Thap12 (THAP domain containing 12), Rattus norvegicus

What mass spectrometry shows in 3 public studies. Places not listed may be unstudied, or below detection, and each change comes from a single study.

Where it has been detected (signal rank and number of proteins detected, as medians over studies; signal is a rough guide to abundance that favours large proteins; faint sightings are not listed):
- cultured neuronal cells | rank 3800 of 6300 (1 study)
- heart primordium | rank 5000 of 7200 (1 study)
- INS-1E cells | rank 7000 of 10000 (1 study)